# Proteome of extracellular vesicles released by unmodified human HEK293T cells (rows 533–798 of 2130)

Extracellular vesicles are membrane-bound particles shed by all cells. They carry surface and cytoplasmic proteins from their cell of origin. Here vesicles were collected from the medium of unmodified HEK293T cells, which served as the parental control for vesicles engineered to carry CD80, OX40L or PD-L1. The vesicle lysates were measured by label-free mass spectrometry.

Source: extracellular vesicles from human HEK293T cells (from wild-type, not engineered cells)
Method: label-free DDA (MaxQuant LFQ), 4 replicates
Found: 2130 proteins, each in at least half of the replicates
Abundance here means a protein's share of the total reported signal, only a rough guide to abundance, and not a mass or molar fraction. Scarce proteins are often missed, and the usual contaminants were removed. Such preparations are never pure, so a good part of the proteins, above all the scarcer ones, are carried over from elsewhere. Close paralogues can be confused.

ALCAM – CD166 antigen; 0.024%, usual location: cell membrane and cell projection
MIF – Macrophage migration inhibitory factor; 0.024%, usual location: secreted and cytoplasm
VAT1 – Synaptic vesicle membrane protein VAT-1 homolog; 0.023%, usual location: cytoplasm and mitochondrion
CASK – Peripheral plasma membrane protein CASK; 0.023%, usual location: nucleus and cytoplasm
CLIC4 – Chloride intracellular channel protein 4; 0.023%, usual location: cytoplasm and cytoskeleton
NANS – N-acetylneuraminate-9-phosphate synthase; 0.023%
HNRNPA3 – Heterogeneous nuclear ribonucleoprotein A3; 0.023%, usual location: nucleus
SLC29A1 – Equilibrative nucleoside transporter 1; 0.023%, usual location: basolateral cell membrane and apical cell membrane
JAM3 – Junctional adhesion molecule C; 0.023%, usual location: cell membrane and cell junction
YWHAB – 14-3-3 protein beta/alpha; 0.023%, usual location: cytoplasm and melanosome
COPE – Coatomer subunit epsilon; 0.023%, usual location: cytoplasm and Golgi
HNRNPH1 – Heterogeneous nuclear ribonucleoprotein H; 0.023%, usual location: nucleus and nucleoplasm
FYN – Tyrosine-protein kinase Fyn; 0.023%, usual location: cytoplasm and nucleus
EIF3F – Eukaryotic translation initiation factor 3 subunit F; 0.023%, usual location: cytoplasm
DIP2A – Disco-interacting protein 2 homolog A; 0.023%, usual location: cell membrane and mitochondrion
DNM2 – Dynamin-2; 0.023%, usual location: cytoplasm and cytoskeleton
MDN1 – Midasin; 0.022%, usual location: nucleus and nucleolus
DDX1 – ATP-dependent RNA helicase DDX1; 0.022%, usual location: nucleus and cytoplasm
GLUL – Glutamine synthetase; 0.022%, usual location: cytoplasm and cytosol
GMPS – GMP synthase [glutamine-hydrolyzing]; 0.022%, usual location: cytoplasm and cytosol
RCC1 – Regulator of chromosome condensation; 0.022%, usual location: nucleus and chromosome
RPLP1 – Large ribosomal subunit protein P1; 0.022%
CCAR2 – Cell cycle and apoptosis regulator protein 2; 0.022%, usual location: nucleus and cytoplasm
MCM6 – DNA replication licensing factor MCM6; 0.022%, usual location: nucleus and chromosome
ZDHHC5 – Palmitoyltransferase ZDHHC5; 0.022%, usual location: cell membrane and synapse
ITGB5 – Integrin beta-5; 0.022%, usual location: cell membrane
GNG5 – Guanine nucleotide-binding protein G(I)/G(S)/G(O) subunit gamma-5; 0.022%, usual location: cell membrane
ITGA5 – Integrin alpha-5; 0.022%, usual location: cell membrane and cell junction
SLC44A1 – Choline transporter-like protein 1; 0.021%, usual location: cell membrane and mitochondrion
RALY – RNA-binding protein Raly; 0.021%, usual location: nucleus
CLTB – Clathrin light chain B; 0.021%, usual location: cytoplasmic vesicle membrane and membrane
RPL37A – Large ribosomal subunit protein eL43; 0.021%, usual location: cytoplasm
RPS20 – Small ribosomal subunit protein uS10; 0.021%, usual location: cytoplasm
TENM3 – Teneurin-3; 0.021%, usual location: cell membrane and cell projection
RSL1D1 – Ribosomal L1 domain-containing protein 1; 0.021%, usual location: nucleus and nucleolus
YWHAH – 14-3-3 protein eta; 0.021%
RBM39 – RNA-binding protein 39; 0.021%, usual location: nucleus
DERA – Deoxyribose-phosphate aldolase; 0.021%, usual location: cytoplasm and cytoplasmic granule
TARS1 – Threonine--tRNA ligase 1, cytoplasmic; 0.021%, usual location: cytoplasm
TPI1 – Triosephosphate isomerase; 0.021%, usual location: cytoplasm
PARK7 – Parkinson disease protein 7; 0.021%, usual location: cell membrane and cytoplasm
SCAMP2 – Secretory carrier-associated membrane protein 2; 0.021%, usual location: Golgi and recycling endosome membrane
STX7 – Syntaxin-7; 0.021%, usual location: early endosome membrane
DAG1 – Dystroglycan 1; 0.021%, usual location: secreted and extracellular space
RAB10 – Ras-related protein Rab-10; 0.02%, usual location: cytoplasmic vesicle membrane and Golgi
RHOB – Rho-related GTP-binding protein RhoB; 0.02%, usual location: late endosome membrane and cell membrane
ELP1 – Elongator complex protein 1; 0.02%, usual location: cytoplasm and nucleus
LAMP2 – Lysosome-associated membrane glycoprotein 2; 0.02%, usual location: lysosome and endosome membrane
DNAJC7 – DnaJ homolog subfamily C member 7; 0.02%, usual location: cytoplasm and nucleus
HSPH1 – Heat shock protein 105 kDa; 0.02%, usual location: cytoplasm
SLC20A1 – Sodium-dependent phosphate transporter 1; 0.02%, usual location: cell membrane
POLR2A – DNA-directed RNA polymerase II subunit RPB1; 0.02%, usual location: nucleus and cytoplasm
RAD50 – DNA repair protein RAD50; 0.02%, usual location: nucleus and chromosome
CS – Citrate synthase, mitochondrial; 0.02%, usual location: mitochondrion
APRT – Adenine phosphoribosyltransferase; 0.02%, usual location: cytoplasm
NPC1 – NPC intracellular cholesterol transporter 1; 0.02%, usual location: late endosome membrane and lysosome
TSPAN4 – Tetraspanin-4; 0.02%, usual location: cell membrane
PFKP – ATP-dependent 6-phosphofructokinase, platelet type; 0.02%, usual location: cytoplasm
SEPTIN2 – Septin-2; 0.019%, usual location: cytoplasm and cytoskeleton
EIF3E – Eukaryotic translation initiation factor 3 subunit E; 0.019%, usual location: cytoplasm and nucleus
ATP6V1A – V-type proton ATPase catalytic subunit A; 0.019%, usual location: cytoplasm and cytosol
PCBP2 – Poly(rC)-binding protein 2; 0.019%, usual location: nucleus and cytoplasm
RRM1 – Ribonucleoside-diphosphate reductase large subunit; 0.019%, usual location: cytoplasm
F11R – Junctional adhesion molecule A; 0.019%, usual location: cell junction and tight junction
BLMH – Bleomycin hydrolase; 0.019%, usual location: cytoplasm and cytoplasmic granule
CBS – Cystathionine beta-synthase; 0.019%, usual location: cytoplasm and nucleus
LLGL1 – Lethal(2) giant larvae protein homolog 1; 0.019%, usual location: early endosome membrane and Golgi
ACTN4 – Alpha-actinin-4; 0.019%, usual location: nucleus and cytoplasm
GNA11 – Guanine nucleotide-binding protein subunit alpha-11; 0.019%, usual location: cell membrane and cytoplasm
UCHL1 – Ubiquitin carboxyl-terminal hydrolase isozyme L1; 0.019%, usual location: cytoplasm and endoplasmic reticulum
ITGA2 – Integrin alpha-2; 0.019%, usual location: membrane
NSUN2 – RNA cytosine C(5)-methyltransferase NSUN2; 0.019%, usual location: nucleus and nucleolus
GJC1 – Gap junction gamma-1 protein; 0.018%, usual location: cell membrane and cell junction
MYO1D – Unconventional myosin-Id; 0.018%, usual location: cytoplasm and perikaryon
RPS10-NUDT3 – Small ribosomal subunit protein eS10; 0.018%
NAA15 – N-alpha-acetyltransferase 15, NatA auxiliary subunit; 0.018%, usual location: cytoplasm and nucleus
RAB2A – Ras-related protein Rab-2A; 0.018%, usual location: endoplasmic reticulum and melanosome
FUCA2 – Plasma alpha-L-fucosidase; 0.018%, usual location: secreted
CAPZA1 – F-actin-capping protein subunit alpha-1; 0.018%, usual location: cytoplasm and cytoskeleton
ACTR3 – Actin-related protein 3; 0.018%, usual location: cytoplasm and cytoskeleton
NDNF – Protein NDNF; 0.018%, usual location: secreted
PIP5K1A – Phosphatidylinositol 4-phosphate 5-kinase type-1 alpha; 0.018%, usual location: cell membrane and cytoplasm
DDX39B – Spliceosome RNA helicase DDX39B; 0.017%, usual location: nucleus and cytoplasm
NUP93 – Nuclear pore complex protein Nup93; 0.017%, usual location: nucleus and nuclear pore complex
PALS2 – Protein PALS2; 0.017%, usual location: membrane
SLC1A4 – Neutral amino acid transporter A; 0.017%, usual location: membrane and melanosome
MPST – 3-mercaptopyruvate sulfurtransferase; 0.017%, usual location: cytoplasm and mitochondrion
PVR – Poliovirus receptor; 0.017%, usual location: cell membrane and secreted
ARF6 – ADP-ribosylation factor 6; 0.017%, usual location: cytoplasm and cytosol
AKR1B1 – Aldo-keto reductase family 1 member B1; 0.017%, usual location: cytoplasm
CHLSN – Protein cholesin; 0.017%, usual location: secreted
SNRPD3 – Small nuclear ribonucleoprotein Sm D3; 0.017%, usual location: cytoplasm and cytosol
PACSIN3 – Protein kinase C and casein kinase substrate in neurons protein 3; 0.017%, usual location: cytoplasm and cell membrane
GYS1 – Glycogen [starch] synthase, muscle; 0.017%
LMAN2 – Vesicular integral-membrane protein VIP36; 0.017%, usual location: endoplasmic reticulum and Golgi
MDH1 – Malate dehydrogenase, cytoplasmic; 0.017%, usual location: cytoplasm and cytosol
RPS28 – Small ribosomal subunit protein eS28; 0.017%, usual location: cytoplasm and cytosol
PEBP1 – Phosphatidylethanolamine-binding protein 1; 0.017%, usual location: cytoplasm
CAPN7 – Calpain-7; 0.017%, usual location: nucleus
TMSB10 – Thymosin beta-10; 0.017%, usual location: cytoplasm and cytoskeleton
SEPTIN7 – Septin-7; 0.017%, usual location: cytoplasm and chromosome
NHERF1 – Na(+)/H(+) exchange regulatory cofactor NHE-RF1; 0.017%, usual location: cytoplasm and apical cell membrane
EIF2S3/EIF2S3B – Eukaryotic translation initiation factor 2 subunit 3; 0.017%, usual location: cytoplasm and cytosol
SF3B2 – Splicing factor 3B subunit 2; 0.017%, usual location: nucleus
ATP11C – Phospholipid-transporting ATPase; 0.017%
SNRNP70 – U1 small nuclear ribonucleoprotein 70 kDa; 0.017%, usual location: nucleus and nucleoplasm
UXS1 – UDP-glucuronic acid decarboxylase 1; 0.016%, usual location: Golgi
PRKAR2A – cAMP-dependent protein kinase type II-alpha regulatory subunit; 0.016%, usual location: cytoplasm and cell membrane
DYNC1I2 – Cytoplasmic dynein 1 intermediate chain 2; 0.016%, usual location: cytoplasm and cytoskeleton
RPL38 – Large ribosomal subunit protein eL38; 0.016%, usual location: cytoplasm
RAB13 – Ras-related protein Rab-13; 0.016%, usual location: cell membrane and cytoplasmic vesicle membrane
DDX21 – Nucleolar RNA helicase 2; 0.016%, usual location: nucleus and nucleolus
STUB1 – E3 ubiquitin-protein ligase CHIP; 0.016%, usual location: cytoplasm and nucleus
AP2B1 – AP-2 complex subunit beta; 0.016%, usual location: cell membrane and membrane
SRM – Spermidine synthase; 0.016%
LIN7C – Protein lin-7 homolog C; 0.016%, usual location: cell membrane and basolateral cell membrane
TUBA1C – Tubulin alpha-1C chain; 0.016%, detected in 3 of 4, usual location: cytoplasm and cytoskeleton
KIF5B – Kinesin-1 heavy chain; 0.016%, usual location: cytoplasm and cytoskeleton
SEC22B – Vesicle-trafficking protein SEC22b; 0.016%, usual location: endoplasmic reticulum and Golgi
TUBB6 – Tubulin beta-6 chain; 0.016%, usual location: cytoplasm and cytoskeleton
NOP2 – 28S rRNA (cytosine(4447)-C(5))-methyltransferase; 0.016%, usual location: nucleus and nucleolus
KPNA2 – Importin subunit alpha-1; 0.016%, usual location: cytoplasm and nucleus
ADGRL2 – Adhesion G protein-coupled receptor L2; 0.016%, usual location: postsynaptic cell membrane
FMNL2 – Formin-like protein 2; 0.016%, usual location: cytoplasm
PCNA – Proliferating cell nuclear antigen; 0.015%, usual location: nucleus
HSP90AB2P – Putative heat shock protein HSP 90-beta 2; 0.015%, usual location: cytoplasm
PPP2R2A – Serine/threonine-protein phosphatase 2A 55 kDa regulatory subunit B alpha isoform; 0.015%
DKC1 – H/ACA ribonucleoprotein complex subunit DKC1; 0.015%, usual location: nucleus and nucleolus
MINK1 – Misshapen-like kinase 1; 0.015%, usual location: cytoplasm and postsynaptic density
RAB1B – Ras-related protein Rab-1B; 0.015%, usual location: cytoplasm and membrane
COL2A1 – Collagen alpha-1(II) chain; 0.015%, usual location: secreted and extracellular space
FXR1 – RNA-binding protein FXR1; 0.015%, usual location: cytoplasm and cytoplasmic ribonucleoprotein granule
CAMK2D – Calcium/calmodulin-dependent protein kinase type II subunit delta; 0.015%, usual location: cell membrane and sarcolemma
HMGA1 – High mobility group protein HMG-I/HMG-Y; 0.015%, usual location: nucleus and chromosome
OCLN – Occludin; 0.015%, usual location: cell membrane and cell junction
TNPO1 – Transportin-1; 0.015%, usual location: cytoplasm and nucleus
YES1 – Tyrosine-protein kinase Yes; 0.015%, usual location: cell membrane and cytoplasm
HNRNPA0 – Heterogeneous nuclear ribonucleoprotein A0; 0.015%, usual location: nucleus
BTN2A1 – Butyrophilin subfamily 2 member A1; 0.015%, usual location: membrane
MAPK3 – Mitogen-activated protein kinase 3; 0.015%, usual location: cytoplasm and nucleus
ITCH – E3 ubiquitin-protein ligase Itchy homolog; 0.015%, usual location: cell membrane and cytoplasm
PSMD10 – 26S proteasome non-ATPase regulatory subunit 10; 0.015%, usual location: cytoplasm and nucleus
LARP1 – La-related protein 1; 0.015%, usual location: cytoplasm and cytoplasmic granule
FHL1 – Four and a half LIM domains protein 1; 0.015%, usual location: cytoplasm and nucleus
PGD – 6-phosphogluconate dehydrogenase, decarboxylating; 0.015%, usual location: cytoplasm
ZC3HAV1 – Zinc finger CCCH-type antiviral protein 1; 0.015%, usual location: cytoplasm and nucleus
VPS35 – Vacuolar protein sorting-associated protein 35; 0.014%, usual location: cytoplasm and membrane
GPC3 – Glypican-3; 0.014%, usual location: cell membrane
DLAT – Dihydrolipoyllysine-residue acetyltransferase component of pyruvate dehydrogenase complex, mitochondrial; 0.014%, usual location: mitochondrion
PLAUR – Urokinase plasminogen activator surface receptor; 0.014%, usual location: cell membrane and cell projection
TRA2B – Transformer-2 protein homolog beta; 0.014%, usual location: nucleus
NF2 – Merlin; 0.014%, usual location: cell projection and filopodium membrane
HLA-B – HLA class I histocompatibility antigen, B alpha chain; 0.014%, usual location: cell membrane and endoplasmic reticulum
ATP1B1 – Sodium/potassium-transporting ATPase subunit beta-1; 0.014%, usual location: cell membrane and apical cell membrane
NSF – Vesicle-fusing ATPase; 0.014%, usual location: cytoplasm
CKMT1A – Creatine kinase U-type, mitochondrial; 0.014%, usual location: mitochondrion
SNRPB – Small nuclear ribonucleoprotein-associated proteins B and B'; 0.014%, usual location: cytoplasm and cytosol
DOCK7 – Dedicator of cytokinesis protein 7; 0.014%, usual location: cell projection and axon
PPAT – Amidophosphoribosyltransferase; 0.014%
ACOT7 – Cytosolic acyl coenzyme A thioester hydrolase; 0.014%, usual location: cytoplasm and cytosol
WNT5A – Protein Wnt-5a; 0.014%, usual location: secreted and extracellular space
MSH2 – DNA mismatch repair protein Msh2; 0.014%, usual location: nucleus and chromosome
AP2A2 – AP-2 complex subunit alpha-2; 0.014%, usual location: cell membrane and membrane
PRPS1 – Ribose-phosphate pyrophosphokinase 1; 0.014%
DLG1 – Disks large homolog 1; 0.014%, usual location: cell membrane and basolateral cell membrane
SLC39A14 – Metal cation symporter ZIP14; 0.014%, usual location: cell membrane and apical cell membrane
ESD – S-formylglutathione hydrolase; 0.014%, usual location: cytoplasm and cytoplasmic vesicle
RNPEP – Aminopeptidase B; 0.014%, usual location: secreted
EIF3H – Eukaryotic translation initiation factor 3 subunit H; 0.014%, usual location: cytoplasm
RAB23 – Ras-related protein Rab-23; 0.014%, usual location: cell membrane and cytoplasm
IGF1R – Insulin-like growth factor 1 receptor; 0.013%, usual location: cell membrane
KIAA0319L – Dyslexia-associated protein KIAA0319-like protein; 0.013%, usual location: cytoplasmic granule membrane and Golgi
SCARB1 – Scavenger receptor class B member 1; 0.013%, usual location: cell membrane and membrane
NDFIP2 – NEDD4 family-interacting protein 2; 0.013%, usual location: endosome membrane and Golgi
TUBG1/TUBG2 – Tubulin gamma-1 chain; 0.013%, usual location: cytoplasm and cytoskeleton
RAB9A – Ras-related protein Rab-9A; 0.013%, usual location: cell membrane and endoplasmic reticulum
IPO7 – Importin-7; 0.013%, usual location: cytoplasm and nucleus
TBCA – Tubulin-specific chaperone A; 0.013%, usual location: cytoplasm and cytoskeleton
CD99L2 – CD99 antigen-like protein 2; 0.013%, usual location: cell membrane and cell junction
DIPK2A – Divergent protein kinase domain 2A; 0.013%, usual location: cytoplasmic vesicle and copi-coated vesicle
FAM171A2 – Protein FAM171A2; 0.013%, usual location: membrane
HSPB1 – Heat shock protein beta-1; 0.013%, usual location: cytoplasm and nucleus
GPC1 – Glypican-1; 0.013%, usual location: cell membrane and endosome
PEF1 – Peflin; 0.013%, usual location: cytoplasm and endoplasmic reticulum
GPM6B – Neuronal membrane glycoprotein M6-b; 0.013%, usual location: cell membrane
PI4K2A – Phosphatidylinositol 4-kinase type 2-alpha; 0.013%, usual location: Golgi and membrane raft
CSDE1 – Cold shock domain-containing protein E1; 0.013%, usual location: cytoplasm and stress granule
PELP1 – Proline-, glutamic acid- and leucine-rich protein 1; 0.013%, usual location: nucleus and nucleolus
NMT1 – Glycylpeptide N-tetradecanoyltransferase 1; 0.013%, usual location: cytoplasm and cytosol
IPO5 – Importin-5; 0.013%, usual location: cytoplasm and nucleus
RAC3 – Ras-related C3 botulinum toxin substrate 3; 0.012%, usual location: cytoplasm and endomembrane system
SRGAP2/SRGAP2B – SLIT-ROBO Rho GTPase-activating protein 2; 0.012%, usual location: cell membrane and cell projection
NEK9 – Serine/threonine-protein kinase Nek9; 0.012%, usual location: cytoplasm and nucleus
GPX1 – Glutathione peroxidase 1; 0.012%, usual location: cytoplasm and mitochondrion
TNC – Tenascin; 0.012%, usual location: secreted and extracellular space
PKN2 – Serine/threonine-protein kinase N2; 0.012%, usual location: cytoplasm and nucleus
ARL8B – ADP-ribosylation factor-like protein 8B; 0.012%, usual location: late endosome membrane and lysosome
P3H1 – Prolyl 3-hydroxylase 1; 0.012%, usual location: endoplasmic reticulum and secreted
TMED10 – Transmembrane emp24 domain-containing protein 10; 0.012%, usual location: endoplasmic reticulum and Golgi
PRPF4 – U4/U6 small nuclear ribonucleoprotein Prp4; 0.012%, usual location: nucleus
CDK4 – Cyclin-dependent kinase 4; 0.012%, usual location: cytoplasm and nucleus
HSPA4L – Heat shock 70 kDa protein 4L; 0.012%, usual location: cytoplasm and nucleus
HDAC1 – Histone deacetylase 1; 0.012%, usual location: nucleus
CPNE1 – Copine-1; 0.012%, usual location: nucleus and cytoplasm
NDRG1 – Protein NDRG1; 0.012%, usual location: cytoplasm and cytosol
SDC2 – Syndecan-2; 0.012%, usual location: membrane
HMGA2 – High mobility group protein HMGI-C; 0.012%, usual location: nucleus
ZNF326 – DBIRD complex subunit ZNF326; 0.012%, usual location: nucleus
SLC38A1 – Sodium-coupled neutral amino acid symporter 1; 0.012%, usual location: cell membrane
RP2 – Protein XRP2; 0.012%, usual location: cell membrane and cell projection
ADAMTS3 – A disintegrin and metalloproteinase with thrombospondin motifs 3; 0.012%, usual location: secreted and extracellular space
DLST – Dihydrolipoyllysine-residue succinyltransferase component of 2-oxoglutarate dehydrogenase complex, mitochondrial; 0.012%, usual location: mitochondrion and nucleus
STK26 – Serine/threonine-protein kinase 26; 0.012%, usual location: cytoplasm and Golgi
FARSB – Phenylalanine--tRNA ligase beta subunit; 0.012%, usual location: cytoplasm
PPP1CB – Serine/threonine-protein phosphatase PP1-beta catalytic subunit; 0.012%, usual location: cytoplasm and nucleus
TUBGCP2 – Gamma-tubulin complex component 2; 0.012%, usual location: cytoplasm and cytoskeleton
FTH1 – Ferritin heavy chain; 0.012%, usual location: cytoplasm and lysosome
LAMP1 – Lysosome-associated membrane glycoprotein 1; 0.012%, usual location: lysosome and endosome membrane
LMAN1 – Protein ERGIC-53; 0.012%, usual location: endoplasmic reticulum and Golgi
AIMP1 – Aminoacyl tRNA synthase complex-interacting multifunctional protein 1; 0.012%, usual location: nucleus and cytoplasm
EIF1 – Eukaryotic translation initiation factor 1; 0.012%, detected in 3 of 4, usual location: cytoplasm
UGP2 – UTP--glucose-1-phosphate uridylyltransferase; 0.012%, usual location: cytoplasm
SRRT – Serrate RNA effector molecule homolog; 0.012%, usual location: nucleus and nucleoplasm
MCAM – Cell surface glycoprotein MUC18; 0.012%, usual location: membrane
CACNA2D1 – Voltage-dependent calcium channel subunit alpha-2/delta-1; 0.012%, usual location: membrane and cell membrane
ATP6V0D1 – V-type proton ATPase subunit d 1; 0.012%, usual location: membrane and lysosome
ACP2 – Lysosomal acid phosphatase; 0.011%, usual location: lysosome
CBR1 – Carbonyl reductase [NADPH] 1; 0.011%, usual location: cytoplasm
TAOK1 – Serine/threonine-protein kinase TAO1; 0.011%, usual location: cytoplasm
COPG2 – Coatomer subunit gamma-2; 0.011%, usual location: cytoplasm and cytosol
FARP1 – FERM, ARHGEF and pleckstrin domain-containing protein 1; 0.011%, usual location: cell membrane and synapse
IFNGR1 – Interferon gamma receptor 1; 0.011%, usual location: cell membrane
PTPRA – Receptor-type tyrosine-protein phosphatase alpha; 0.011%, usual location: cell membrane and cell junction
BCAP31 – B-cell receptor-associated protein 31; 0.011%, usual location: endoplasmic reticulum
SH3KBP1 – SH3 domain-containing kinase-binding protein 1; 0.011%, usual location: cytoplasm and cytoskeleton
WDR26 – WD repeat-containing protein 26; 0.011%, usual location: cytoplasm and nucleus
ACTR2 – Actin-related protein 2; 0.011%, usual location: cytoplasm and cytoskeleton
MBTPS1 – Membrane-bound transcription factor site-1 protease; 0.011%, usual location: endoplasmic reticulum and Golgi
TSPAN7 – Tetraspanin-7; 0.011%, usual location: membrane
ATP6V1B2 – V-type proton ATPase subunit B, brain isoform; 0.011%, usual location: apical cell membrane and melanosome
SHISA2 – Protein shisa-2 homolog; 0.011%, usual location: endoplasmic reticulum
PA2G4 – Proliferation-associated protein 2G4; 0.011%, usual location: cytoplasm and nucleus
GNAI1 – Guanine nucleotide-binding protein G(i) subunit alpha-1; 0.011%, usual location: nucleus and cytoplasm
SNRNP40 – U5 small nuclear ribonucleoprotein 40 kDa protein; 0.011%, usual location: nucleus
BAG5 – BAG family molecular chaperone regulator 5; 0.011%
GFPT1 – Glutamine--fructose-6-phosphate aminotransferase [isomerizing] 1; 0.011%
CLCN7 – H(+)/Cl(-) exchange transporter 7; 0.011%, usual location: lysosome
SDC4 – Syndecan-4; 0.011%, usual location: membrane and secreted
HSP90B1 – Endoplasmin; 0.011%, usual location: endoplasmic reticulum and sarcoplasmic reticulum lumen
NCAPH – Condensin complex subunit 2; 0.011%, usual location: nucleus and cytoplasm
SPTAN1 – Spectrin alpha chain, non-erythrocytic 1; 0.011%, usual location: cytoplasm and cytoskeleton
COPG1 – Coatomer subunit gamma-1; 0.011%, usual location: cytoplasm and Golgi
TSR1 – Pre-rRNA-processing protein TSR1 homolog; 0.011%, usual location: nucleus and nucleolus
SRC – Proto-oncogene tyrosine-protein kinase Src; 0.011%, usual location: cell membrane and mitochondrion
LAMTOR1 – Ragulator complex protein LAMTOR1; 0.011%, usual location: lysosome and late endosome membrane
THBS1 – Thrombospondin-1; 0.011%, usual location: secreted and cell surface
PI4KA – Phosphatidylinositol 4-kinase alpha; 0.011%, usual location: cytoplasm and cell membrane
PODXL – Podocalyxin; 0.011%, usual location: apical cell membrane and cell projection
HPRT1 – Hypoxanthine-guanine phosphoribosyltransferase; 0.01%, usual location: cytoplasm
PABPC4 – Polyadenylate-binding protein 4; 0.01%, usual location: cytoplasm
UTRN – Utrophin; 0.01%, usual location: postsynaptic cell membrane and cytoplasm
PLEKHB2 – Pleckstrin homology domain-containing family B member 2; 0.01%, usual location: recycling endosome membrane
GLO1 – Lactoylglutathione lyase; 0.01%
ACTL6A – Actin-like protein 6A; 0.01%, usual location: nucleus
SKIC8 – Superkiller complex protein 8; 0.01%, usual location: nucleus and cytoplasm
GRK6 – G protein-coupled receptor kinase 6; 0.01%, usual location: membrane